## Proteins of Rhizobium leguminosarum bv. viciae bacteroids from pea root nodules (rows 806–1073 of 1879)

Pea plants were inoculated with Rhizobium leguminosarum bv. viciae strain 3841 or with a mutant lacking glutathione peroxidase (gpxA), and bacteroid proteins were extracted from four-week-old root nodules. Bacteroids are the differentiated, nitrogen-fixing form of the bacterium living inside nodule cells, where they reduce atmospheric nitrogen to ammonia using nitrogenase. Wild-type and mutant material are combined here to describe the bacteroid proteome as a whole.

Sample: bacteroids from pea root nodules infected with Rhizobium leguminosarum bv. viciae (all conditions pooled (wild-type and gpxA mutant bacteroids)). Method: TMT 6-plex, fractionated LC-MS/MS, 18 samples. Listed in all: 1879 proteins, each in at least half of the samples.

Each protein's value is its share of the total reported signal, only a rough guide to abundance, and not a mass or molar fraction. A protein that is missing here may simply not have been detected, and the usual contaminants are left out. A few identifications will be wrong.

| gene name | protein | share (%) | found in |
| --- | --- | --- | --- |
| rlmJ | Ribosomal RNA large subunit methyltransferase J | 0.032 | 18/18 |
| repBp7a | Putative replication protein B | 0.032 | 18/18 |
| dctA | C4-dicarboxylate transport protein | 0.032 | 18/18 |
| pRL100379 | Putative substrate-binding component of ABC transporter protein | 0.032 | 18/18 |
| RL3382 | Putative outer membrane protein related to bp26 antigen of Brucella | 0.032 | 18/18 |
| moaB | Molybdenum cofactor biosynthesis protein B | 0.032 | 18/18 |
| RL4562 | Outer-membrane lipoprotein carrier protein | 0.032 | 18/18 |
| thiD | Putative phosphomethylpyrimidine kinase | 0.031 | 18/18 |
| trpC | Indole-3-glycerol phosphate synthase | 0.031 | 18/18 |
| RL2745 | Putative aldehyde dehydrogenase | 0.031 | 18/18 |
| livJ | Putative branched-chain amino acid ABC transporter binding component | 0.031 | 18/18 |
| RL4240 | SMP-30/Gluconolactonase/LRE-like region domain-containing protein | 0.031 | 18/18 |
| RL4023 | Putative chemotaxis protein | 0.031 | 18/18 |
| RL0669 | Putative stress-induced protein | 0.031 | 18/18 |
| fixH1 | Nitrogen fixation cation transport protein FixH | 0.031 | 18/18 |
| pyrC2 | Putative dihydroorotase | 0.031 | 18/18 |
| repAp10b | Putative replication protein RepA | 0.031 | 18/18 |
| cynT | Carbonic anhydrase | 0.031 | 18/18 |
| RL0277 | Putative oxidoreductase | 0.031 | 18/18 |
| BraG | ATP-binding component of a broad range amino acid ABC transporter | 0.031 | 18/18 |
| ribF | Riboflavin biosynthesis protein | 0.031 | 18/18 |
| rpmD | Large ribosomal subunit protein uL30 | 0.031 | 18/18 |
| deoB | Phosphopentomutase | 0.031 | 18/18 |
| RL2789 | Putative oxidoreductase protein | 0.031 | 18/18 |
| pRL90298 | Fumarylacetoacetase-like C-terminal domain-containing protein | 0.031 | 18/18 |
| parC | DNA topoisomerase 4 subunit A | 0.031 | 18/18 |
| RL0591 | Putative acyl-CoA dehydrogenase | 0.031 | 18/18 |
| RL2283 | Putative aminotransferase | 0.031 | 18/18 |
| RL3724 | Putative efflux protein | 0.031 | 18/18 |
| RL2040 | Deoxyguanosinetriphosphate triphosphohydrolase-like protein | 0.03 | 18/18 |
| RL0274 | Uncharacterized protein | 0.03 | 18/18 |
| RL0399 | Putative endopeptidase | 0.03 | 12/18 |
| pRL120659 | Putative substrate-binding component of ABC transporter | 0.03 | 12/18 |
| hppA | K(+)-insensitive pyrophosphate-energized proton pump | 0.03 | 18/18 |
| pRL120611 | HAD family hydrolase | 0.03 | 18/18 |
| ppx | Putative exopolyphosphatase | 0.03 | 18/18 |
| secY | Protein translocase subunit SecY | 0.03 | 18/18 |
| aroQ | 3-dehydroquinate dehydratase | 0.03 | 18/18 |
| pRL100120 | Phasin family protein | 0.03 | 18/18 |
| murG | UDP-N-acetylglucosamine--N-acetylmuramyl-(pentapeptide) pyrophosphoryl-undecaprenol N-acetylglucosamine transferase | 0.03 | 18/18 |
| ydiU | Protein nucleotidyltransferase YdiU | 0.03 | 18/18 |
| RL0538 | Putative transmembrane protein | 0.03 | 18/18 |
| hupA | Putative DNA-binding protein HU | 0.03 | 18/18 |
| glgA | Glycogen synthase | 0.03 | 18/18 |
| hisD | Histidinol dehydrogenase | 0.03 | 18/18 |
| cumA | Putative multicopper oxidase | 0.03 | 18/18 |
| citZ | Citrate synthase | 0.03 | 18/18 |
| dppD | Putative dipeptide ABC transporter component | 0.03 | 18/18 |
| mfd | Transcription-repair-coupling factor | 0.03 | 18/18 |
| folE | GTP cyclohydrolase 1 | 0.029 | 18/18 |
| ugpC3 | sn-glycerol-3-phosphate import ATP-binding protein UgpC 3 | 0.029 | 18/18 |
| cmk | Cytidylate kinase | 0.029 | 18/18 |
| efp | Elongation factor P | 0.029 | 18/18 |
| RL0329 | Putative NADH-ubiquinone oxidoreductase subunit | 0.029 | 18/18 |
| glk | Glucokinase | 0.029 | 18/18 |
| fixH2 | Putative cation transport nitrogen fixation protein | 0.029 | 18/18 |
| RL2104 | Putative NADH-ubiquinone oxidoreductase subunit | 0.029 | 18/18 |
| phnM1 | Putative phosphonate metabolism protein | 0.029 | 18/18 |
| pRL110243 | Putative substrate-binding component of ABC transporter | 0.029 | 18/18 |
| fdhA | Glutathione-independent formaldehyde dehydrogenase | 0.029 | 18/18 |
| prdF | Putative proline racemase | 0.029 | 18/18 |
| RL2640 | Histidine kinase | 0.029 | 18/18 |
| trpD | Anthranilate phosphoribosyltransferase | 0.029 | 18/18 |
| aroA | 3-phosphoshikimate 1-carboxyvinyltransferase | 0.029 | 18/18 |
| papS | Putative poly(A) polymerase | 0.029 | 18/18 |
| fhuA1 | Putative outer membrane siderophore receptor | 0.029 | 18/18 |
| RL2061 | GDYXXLXY domain-containing protein | 0.029 | 18/18 |
| amn | AMP nucleosidase | 0.029 | 18/18 |
| ansA | Putative L-asparaginase II | 0.029 | 18/18 |
| RL1545 | Putative short-chain dehydrogenase/reductase | 0.028 | 18/18 |
| bpt | Aspartate/glutamate leucyltransferase | 0.028 | 18/18 |
| pRL100290 | Putative CBS domain protein | 0.028 | 18/18 |
| psuG1 | Pseudouridine-5'-phosphate glycosidase 1 | 0.028 | 18/18 |
| RL0590 | Putative short-chain dehydrogenase/reductase | 0.028 | 12/18 |
| RL4223 | Putative Acr/RND family transmembrane transporter | 0.028 | 18/18 |
| RL1993 | Putative anionic substrate binding component of ABC transporter | 0.028 | 18/18 |
| RL3609 | DUF403 domain-containing protein | 0.028 | 18/18 |
| pRL90032 | Uncharacterized protein | 0.028 | 18/18 |
| RL3032 | Putative RNA binding protein | 0.028 | 18/18 |
| ilvA1 | L-threonine dehydratase | 0.028 | 18/18 |
| hemN1 | Coproporphyrinogen-III oxidase | 0.028 | 18/18 |
| RL0228 | Putative solute-binding component of ABC transporter | 0.028 | 18/18 |
| RL1419 | Putative serine protease | 0.028 | 18/18 |
| pRL120235 | Putative fatty aldehyde dehydrogenase | 0.028 | 18/18 |
| pRL110303 | Putative 3-oxoacyl-[acyl-carrier-protein] (3-ketoacyl-acyl carrier protein reductase) | 0.028 | 18/18 |
| RL0376 | Putative L-lysine dehydrogenase | 0.028 | 18/18 |
| cpoB | Cell division coordinator CpoB | 0.028 | 18/18 |
| pRL110427 | Half-amidase | 0.028 | 18/18 |
| plsX | Phosphate acyltransferase | 0.028 | 18/18 |
| RL3267 | Putative OmpA family outer membrane protein | 0.028 | 18/18 |
| recR | Recombination protein RecR | 0.028 | 18/18 |
| fabD | Malonyl CoA-acyl carrier protein transacylase | 0.028 | 18/18 |
| RL2198 | Uncharacterized protein | 0.028 | 18/18 |
| RL4213 | Putative hydrolase family protein | 0.028 | 18/18 |
| aniA | Putative carbon flux regulator | 0.028 | 18/18 |
| pRL90061 | Putative aldose epimerase family protein | 0.027 | 18/18 |
| repAp11 | Putative replication protein A | 0.027 | 18/18 |
| RL1813 | Putative 2-dehydropantoate 2-reductase | 0.027 | 18/18 |
| parB | Putative chromosome partitioning protein | 0.027 | 18/18 |
| RL0316 | Nucleoside phosphorylase domain-containing protein | 0.027 | 18/18 |
| RL2183 | Nucleotidyltransferase | 0.027 | 18/18 |
| fmt | Methionyl-tRNA formyltransferase | 0.027 | 18/18 |
| RL4709 | Putative transmembrane MFS family permease protein | 0.027 | 18/18 |
| relA | Putative stringent response protein | 0.027 | 18/18 |
| trpF | N-(5'-phosphoribosyl)anthranilate isomerase | 0.027 | 18/18 |
| RL4573 | Microcystinase C | 0.027 | 18/18 |
| rgtD | Lipid A galacturonosyltransferase RgtD | 0.027 | 18/18 |
| glcB | Malate synthase G | 0.027 | 18/18 |
| RL3878 | Putative solute-binding component of ABC transporter | 0.027 | 18/18 |
| RL3980 | Putative phosphatase | 0.027 | 18/18 |
| RL1485 | Host attachment protein | 0.027 | 18/18 |
| RL0136 | Putative MutT/nudix family protein | 0.026 | 18/18 |
| RL4634 | Putative solute-binding component of ABC transporter | 0.026 | 18/18 |
| RL0989 | Putative GntR family transcriptional regulator | 0.026 | 18/18 |
| lpxD | UDP-3-O-acylglucosamine N-acyltransferase | 0.026 | 18/18 |
| RL4109 | Putative transglutaminase family protein | 0.026 | 18/18 |
| pRL120219 | Putative MarR family transcriptional regulator | 0.026 | 18/18 |
| trmFO | Methylenetetrahydrofolate--tRNA-(uracil-5-)-methyltransferase TrmFO | 0.026 | 18/18 |
| pRL110428 | Xylose isomerase-like TIM barrel domain-containing protein | 0.026 | 18/18 |
| fabH | Beta-ketoacyl-[acyl-carrier-protein] synthase III | 0.026 | 18/18 |
| fadD | Putative long-chain-fatty-acid--CoA ligase | 0.026 | 18/18 |
| RL3048 | MYG1 family protein | 0.026 | 18/18 |
| surE | 5'-nucleotidase SurE | 0.026 | 18/18 |
| RL2667 | Putative HlyD family protein | 0.026 | 18/18 |
| lpxB | Lipid-A-disaccharide synthase | 0.026 | 18/18 |
| RL1568 | Putative transmembrane protein | 0.026 | 18/18 |
| dhaK3 | Putative PTS-dependent dihydroxyacetone kinase, dihydroxyacetone binding subunit | 0.026 | 18/18 |
| rplD | Large ribosomal subunit protein uL4 | 0.026 | 18/18 |
| pRL120555 | Putative LacI family transcriptional regulator | 0.025 | 18/18 |
| RL4317 | Corrinoid adenosyltransferase | 0.025 | 18/18 |
| RL2053 | Uncharacterized protein | 0.025 | 18/18 |
| pRL100201 | Uncharacterized protein | 0.025 | 18/18 |
| pepN | Putative aminopeptidase N | 0.025 | 18/18 |
| RL4144 | Putative oxidoreductase/dehydrogenase | 0.025 | 18/18 |
| fixI1 | Transmembrane nitrogen fixation cation transport protein FixI | 0.025 | 12/18 |
| pRL90099 | Sialidase domain-containing protein | 0.025 | 18/18 |
| pRL110374 | Putative substrate-binding component of ABC transporter | 0.025 | 18/18 |
| mnmA | tRNA-specific 2-thiouridylase MnmA | 0.025 | 18/18 |
| tyrC | Putative prephenate dehydrogenase | 0.025 | 18/18 |
| mntH | Divalent metal cation transporter MntH | 0.025 | 18/18 |
| RL2252 | Coenzyme Q-binding protein COQ10 START domain-containing protein | 0.025 | 18/18 |
| RL4091 | Putative inositol mono-phosphatase family protein | 0.025 | 18/18 |
| pRL100145 | Putative acyl-CoA dehydrogenase | 0.025 | 18/18 |
| pRL120400 | Putative substrate-binding component of ABC transporter | 0.025 | 12/18 |
| engB | Probable GTP-binding protein EngB | 0.025 | 18/18 |
| RL4024 | Putative transmembrane protein | 0.025 | 18/18 |
| RL3701 | Putative transmembrane protein | 0.025 | 18/18 |
| ech | Putative enoyl CoA hydratase/lyase | 0.025 | 18/18 |
| pRL120015 | Putative glycerophosphoryl diester phosphodiesterase | 0.025 | 18/18 |
| gatC | Aspartyl/glutamyl-tRNA(Asn/Gln) amidotransferase subunit C | 0.025 | 18/18 |
| RL3169 | Putative hydrolase | 0.025 | 18/18 |
| RL1657 | Putative substrate binding component of ABC transporter | 0.025 | 18/18 |
| iolB | Putative myoinositol catabolism protein | 0.025 | 18/18 |
| gmk | Guanylate kinase | 0.025 | 18/18 |
| pRL100245 | Putative monooxygenase | 0.025 | 18/18 |
| RL1747 | Putative solute-binding component of ABC transporter | 0.024 | 18/18 |
| RL1145 | Putative conjugated bile salt hydrolase | 0.024 | 18/18 |
| acsA1 | Putative acetoacetyl-coenzyme A synthetase | 0.024 | 18/18 |
| RL0013 | Putative oxidoreductase | 0.024 | 18/18 |
| RL3340 | Beta-lactamase hydrolase-like protein phosphatase-like domain-containing protein | 0.024 | 12/18 |
| hmuS | Putative haem iron transport component | 0.024 | 18/18 |
| pal | Peptidoglycan-associated protein | 0.024 | 18/18 |
| pRL90237 | Putative periplasmic solute-binding component of ABC transporter | 0.024 | 18/18 |
| trpS | Tryptophan--tRNA ligase | 0.024 | 18/18 |
| pRL90286 | Putative periplasmic solute-binding protein component of ABC transporter | 0.024 | 18/18 |
| folD | Bifunctional protein FolD | 0.024 | 18/18 |
| ureB | Urease subunit beta | 0.024 | 18/18 |
| rmeB | Efflux pump membrane transporter | 0.024 | 18/18 |
| RL1679 | Putative O-acetylhomoserine (Thiol)-lyase (Homocysteine synthase) | 0.024 | 18/18 |
| ddlA | D-alanine--D-alanine ligase | 0.024 | 18/18 |
| leuA2 | Putative 2-isopropylmalate synthase | 0.024 | 18/18 |
| RL1036 | Thiol:disulfide interchange protein DsbD N-terminal domain-containing protein | 0.024 | 18/18 |
| RL0082 | Putative solute-binding component of ABC transporter | 0.024 | 18/18 |
| RL2271 | DUF302 domain-containing protein | 0.024 | 18/18 |
| pRL100112 | Putative dehalogenase-hydrolase | 0.024 | 18/18 |
| RL4160 | N-acetyltransferase domain-containing protein | 0.024 | 18/18 |
| RL1686 | Putative cytochrome P450 | 0.024 | 12/18 |
| yagS | Putative xanthine dehydrogenase YagS, fad binding subunit | 0.024 | 18/18 |
| RL2893 | Putative two-component sensor histidine kinase transcriptional regulatory protein | 0.023 | 18/18 |
| pRL120284 | Putative ABC transporter component | 0.023 | 12/18 |
| RL3762 | Conserved hypothetical exported protein | 0.023 | 18/18 |
| rplW | Large ribosomal subunit protein uL23 | 0.023 | 18/18 |
| RL1218 | Activator of Hsp90 ATPase homologue 1/2-like C-terminal domain-containing protein | 0.023 | 18/18 |
| azuP | Putative pseudoazurin protein | 0.023 | 18/18 |
| pRL120173 | Putative Fe-containing oxidoreductase | 0.023 | 18/18 |
| RL2307 | CsbD-like domain-containing protein | 0.023 | 18/18 |
| etfB1 | Putative electron transfer flavoprotein beta-subunit | 0.023 | 12/18 |
| gcd | Putative quinoprotein glucose dehydrogenase | 0.023 | 18/18 |
| RL1306 | Putative glyoxylase | 0.023 | 18/18 |
| RL3564 | YCII-related domain-containing protein | 0.023 | 18/18 |
| RL2762 | YdhG-like domain-containing protein | 0.023 | 18/18 |
| fbpC | Fe(3+) ions import ATP-binding protein FbpC | 0.023 | 18/18 |
| rgtE | Dodecaprenyl-phosphate galacturonate synthase | 0.023 | 18/18 |
| gdh | Galactitol 2-dehydrogenase | 0.023 | 18/18 |
| edd | Putative phosphogluconate dehydratase | 0.023 | 18/18 |
| hpf | Ribosome hibernation promoting factor | 0.023 | 18/18 |
| pRL110602 | Putative HTH family transcriptional regulator | 0.023 | 18/18 |
| rhaS | Rhamnose periplasmic binding protein | 0.023 | 18/18 |
| coaBC | Coenzyme A biosynthesis bifunctional protein CoaBC | 0.023 | 18/18 |
| degQ | Periplasmic serine endoprotease DegP-like | 0.023 | 18/18 |
| mtlK | Putative mannitol 2-dehydrogenase | 0.022 | 18/18 |
| hisA | 1-(5-phosphoribosyl)-5-[(5-phosphoribosylamino)methylideneamino] imidazole-4-carboxamide isomerase | 0.022 | 18/18 |
| pRL100259 | Putative substrate-binding component of ABC transporter | 0.022 | 18/18 |
| RL1312 | DUF937 domain-containing protein | 0.022 | 18/18 |
| kdsB | 3-deoxy-manno-octulosonate cytidylyltransferase | 0.022 | 18/18 |
| aspB | Putative aspartate aminotransferase | 0.022 | 18/18 |
| RL4716 | Conserved hypothetical exported protein | 0.022 | 18/18 |
| RL2182 | SMODS-associated and fused to various effectors domain-containing protein | 0.022 | 18/18 |
| pRL120225 | Putative substrate binding component of ABC transporter | 0.022 | 18/18 |
| purU | Formyltetrahydrofolate deformylase | 0.022 | 18/18 |
| pRL120615 | Putative hydroxypyruvate isomerase | 0.022 | 18/18 |
| RL4065 | UPF0335 protein RL4065 | 0.022 | 18/18 |
| serB | Putative phosphoserine phosphatase | 0.022 | 18/18 |
| BraE | Transmembrane component of a broad range amino acid ABC transporter | 0.022 | 18/18 |
| pRL110177 | Putative IclR family transcriptional regulator | 0.022 | 12/18 |
| RL4238 | Phytanoyl-CoA dioxygenase | 0.022 | 12/18 |
| pRL120616 | Putative reductase | 0.022 | 18/18 |
| flaA | Flagellin | 0.022 | 18/18 |
| RL4280 | DUF4167 domain-containing protein | 0.022 | 18/18 |
| tdcB1 | Putative threonine dehydratase catabolic | 0.022 | 18/18 |
| RL3610 | Transglutaminase-like domain-containing protein | 0.022 | 18/18 |
| RL2641 | Flagellar biosynthesis protein FliO | 0.022 | 18/18 |
| RL0521 | Putative altronate hydrolase/glucarate dehydratase | 0.022 | 18/18 |
| moeA | Molybdopterin molybdenumtransferase | 0.022 | 18/18 |
| RL0767 | Conserved hypothetical exported protein | 0.022 | 18/18 |
| RL2210 | DUF3126 family protein | 0.022 | 18/18 |
| rplR | Large ribosomal subunit protein uL18 | 0.022 | 18/18 |
| RL2269 | UspA domain-containing protein | 0.022 | 18/18 |
| RL1456 | Putative short-chain dehydrogenase/oxidoreductase | 0.022 | 18/18 |
| pRL100334 | Vanillate O-demethylase oxygenase-like C-terminal catalytic domain-containing protein | 0.022 | 18/18 |
| metC | Putative cystathionine beta-lyase | 0.022 | 18/18 |
| msrP | Protein-methionine-sulfoxide reductase catalytic subunit MsrP | 0.021 | 18/18 |
| RL4659 | ThuA-like domain-containing protein | 0.021 | 18/18 |
| RL1154 | Conserved hypothetical exported protein | 0.021 | 18/18 |
| RL0853 | DUF937 domain-containing protein | 0.021 | 18/18 |
| RL4652 | Putative dipeptidase | 0.021 | 18/18 |
| RL4305 | Uncharacterized protein | 0.021 | 12/18 |
| RL0810A | Polysaccharide chain length determinant N-terminal domain-containing protein | 0.021 | 18/18 |
| xdhA | Putative xanthine dehydrogenase | 0.021 | 18/18 |
| gabD4 | Succinate-semialdehyde dehydrogenase | 0.021 | 18/18 |
| RL2666 | Efflux pump membrane transporter | 0.021 | 18/18 |
| RL0440 | Pyrimidine 5'-nucleotidase | 0.021 | 18/18 |
| RL2232 | LpxI family protein | 0.021 | 18/18 |
| aglA1 | Putative alpha-glucosidase | 0.021 | 18/18 |
| trpA | Tryptophan synthase alpha chain | 0.021 | 18/18 |
| RL3221 | NmrA-like domain-containing protein | 0.021 | 18/18 |
| nnrE | Multifunctional fusion protein | 0.021 | 18/18 |
| pssF | Putative glycosyl transferase | 0.021 | 18/18 |
| RL2793 | Putative ATP-binding component of ABC transporter | 0.021 | 18/18 |
| RL1873 | Putative pyridoxine oxidase protein | 0.021 | 18/18 |
| trhO | tRNA uridine(34) hydroxylase | 0.021 | 18/18 |
| RL2526 | Putative oxidoreductase | 0.021 | 18/18 |
| RL1892 | Putative cation transporting P-type ATPase | 0.021 | 18/18 |
| rbsK1 | Ribokinase | 0.021 | 18/18 |
| RL4599 | Putative lysyl-tRNA synthetase homolog | 0.02 | 18/18 |
| RL3714 | Putative phytochrome/sensor histidine kinase | 0.02 | 18/18 |
| RL0974 | Pirin family protein | 0.02 | 18/18 |
| pRL70182 | Conserved hypothetical exported protein | 0.02 | 18/18 |
| RL3510 | Anti-sigma factor | 0.02 | 18/18 |
| rlmB | Putative 23S rRNA (Guanosine-2-O-)-methyltransferase RlmB | 0.02 | 18/18 |
| bacA | Putative transmembrane transporter required for bacteroid development | 0.02 | 12/18 |
| RL1697 | Uncharacterized protein | 0.02 | 12/18 |
| phnG | Putative phosphonate utilisation protein | 0.02 | 18/18 |
| RL3214 | Putative transmembrane NADH dehydrogenase | 0.02 | 18/18 |
| pstB1 | Phosphate import ATP-binding protein PstB 1 | 0.02 | 18/18 |
| pRL120355 | Putative isomerase/epimerase | 0.02 | 12/18 |
| RL0800 | Methyltransferase domain-containing protein | 0.02 | 18/18 |
| RL4288 | Putative amidohydrolase | 0.02 | 18/18 |